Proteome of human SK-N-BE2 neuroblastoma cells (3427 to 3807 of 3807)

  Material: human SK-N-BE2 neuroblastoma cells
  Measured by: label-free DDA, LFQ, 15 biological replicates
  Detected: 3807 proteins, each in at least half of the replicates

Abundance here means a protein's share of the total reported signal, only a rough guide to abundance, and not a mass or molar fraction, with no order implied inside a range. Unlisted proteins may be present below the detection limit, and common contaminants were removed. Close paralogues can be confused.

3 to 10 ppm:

  AAMP
  ABAT
  ABHD14B
  ACSF3
  ACSS1
  AGPAT1
  AHDC1
  AMZ2
  ANKS1A
  APLP2
  ARAP3
  ARFGAP2
  ARFGEF1
  ARHGAP11A
  ARL6
  ARMCX3
  ARPIN/AP3S2
  ARVCF
  ASCC1
  ASCC2
  ASF1B
  BAG1
  BAG3
  BICD2
  BLOC1S1
  CARMIL2
  CASTOR2
  CBX4
  CCDC134
  CD59
  CDC42EP4
  CDC7
  CDCA7L
  CHCHD6
  CHUK
  COMMD10
  COMMD4
  COMMD8
  COQ7
  CUTC
  CXADR
  DCP1A
  DDHD2
  DHCR24
  DHX57
  DICER1
  DLGAP4
  DNAJC10
  DPH1
  DUSP12
  ELMO2
  ENDOD1
  EPHX2
  EPN1
  ESRRG
  ESYT2
  EXOC1
  EXOC2
  EZH2
  FADD
  FAHD2A/FAHD2B
  FHL2
  FNDC3A
  FOXRED1
  GAB2
  GCFC2
  GET1
  GMPPA
  GNG10/DNAJC25
  GNPAT
  GNPDA2
  GOLGA7
  GOSR1
  GPAT4
  GPN1
  GRK2
  GRK5/GRK6
  HCCS
  HDHD2
  HECTD4
  HEXIM1
  HTATIP2
  IGBP1
  INTS10
  INTS2
  INTS8
  ITGA1
  JMJD6
  KCTD15
  KIAA1143
  KPNA1
  LANCL2
  LARP4
  LPGAT1
  LRBA
  LRRC41
  LRSAM1
  LTN1
  LTV1
  MAIP1
  MAP2K1
  MCM3AP
  MEAK7
  MED6
  MPHOSPH8
  MRGBP
  MSMO1
  MT-CO1
  MT-CO3
  MVB12A
  MYCBP2
  MYO19
  NACAD
  NACC1
  NAT14
  NDC1
  NDUFAF6
  NFXL1
  NKAPD1
  NOMO1
  NSMCE1
  NSMCE4A
  NUDT9
  NUFIP2
  ODF2
  OGA
  OGFR
  ORMDL1/ORMDL2
  OSGEPL1
  PALD1
  PDGFRB
  PDK3
  PHACTR4
  PIGT
  PIH1D1
  PIP4K2A
  PLBD2
  PLCB1
  PLCXD3
  PLXNA1
  PMF1
  POLE
  POLR2D
  POLR3E
  POM121C
  PPFIA1
  PPFIBP1
  PPIL3
  PRPS2
  QRICH1
  QSOX2
  RANBP9
  RAPGEF4
  RBX1
  RCN3
  RHOG
  RNF13
  RNF5
  RNGTT
  RP2
  RRAGC/RRAGD
  RSBN1L
  RTF2
  RUFY1
  RWDD1
  RWDD4
  SCAF8
  SCFD2
  SCRN3
  SEC24A
  SEPTIN10
  SFRP1
  SHOC2
  SLC39A10
  SLC7A5
  SLU7
  SMN1
  SPART
  SPATS2
  SPTLC1
  SPTLC2
  SQSTM1
  SRCAP
  SRGAP1
  STAMBPL1
  STK4/STK3
  STXBP3
  SUMF2
  SZRD1
  TBC1D10B
  TBC1D23
  TBK1
  TCP11L1
  TEAD1/TEAD4/TEAD3
  THAP11
  TIPIN
  TLE3
  TLN2
  TMEM106B
  TMEM181
  TMTC3
  TOPBP1
  TP53
  TP53RK
  TRAPPC6B
  TRIM32
  TRIP4
  TRMT11
  UBE2R2
  UQCR10
  URB2
  USP3
  USP47
  VAMP2
  VASP
  VAT1L
  VAV2
  VIPAS39
  VPS18
  VPS33B
  VPS37B
  VPS50
  VPS72
  VTI1B
  VWA8
  WASF2
  YAF2
  YIF1A
  ZC3HAV1L
  ZNF148
  ZNF536
  ZNF598

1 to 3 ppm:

  A6NM71, PRA1 family protein
  AAK1
  ACAA1
  ADD3
  AFG2B
  AGTPBP1
  ANAPC10
  ANAPC4
  ARHGEF28
  ATAD2B
  ATG2B
  ATP11C
  BAG5
  C8orf33
  CCDC51
  CDC123
  CDKAL1
  CEP41
  CHTF18
  CLN6
  CPEB4
  CWC25
  CYB5R4
  DCAF1
  DCAF5
  DCTD
  DNMBP
  DTX3
  ECT2
  EML3
  ENDOG
  EVL
  FAM118B
  FAM76B
  FOXJ3
  GBE1
  GGA3
  GGCX
  GLA
  GLG1
  GPR107
  GPR89B/GPR89A
  HACD2
  HECTD3
  HMGN2
  INTS5
  IRF2BPL
  IVNS1ABP
  KANSL2
  KAT5
  KIF18B
  KIF26B
  KIF3A
  KLHDC4
  LSG1
  MARK1
  METTL14
  MFSD10
  MICAL3
  MIOS
  MRTFB
  MSL1
  MTMR2
  MTMR9
  MTUS1
  NFIX
  NSD1
  NT5C3B
  NUMB
  OAS3
  OSBPL11
  PAAF1
  PAXIP1
  PCLAF
  PDCL
  PDP1
  PDRG1
  PITHD1
  PJA2
  PKN1
  PMS1
  PMS2
  POLR3D
  POLR3F
  POM121
  PPP1R18
  PRPF18
  PSMC3IP
  RABGGTA
  REPIN1
  RFX3
  RIMS3
  RMND5A
  RXRB
  SCD5
  SETD2
  SETD3
  SH3BP4
  SKI
  SLC30A5
  SMG1
  SSBP2
  STMN3
  STX16
  TAF6L
  TAF7
  TAOK2
  TBC1D5
  TCEAL1
  TDP2
  TERF1
  TEX264
  TGOLN2
  TIMM29
  TMED1
  TMED5
  TTL
  UCKL1
  UHRF2
  UQCC1
  VAMP4
  VANGL2
  VPS35L
  VPS53
  WASF3
  WASHC4
  WDCP
  ZBTB8OS
  ZCRB1
  ZFHX3
  ZKSCAN1
  ZMIZ1/ZMIZ2
  ZNF516
  ZYG11B

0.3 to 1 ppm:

  ABCB10
  ALG1/ALG1L2
  ATP9A
  CASC3
  DVL3
  GPALPP1
  NQO2
  NRDE2
  PAGR1
  RELCH
  SETD1A
  SMG7
  TTC17
  UBAC2

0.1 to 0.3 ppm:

  H3-3A/H3-5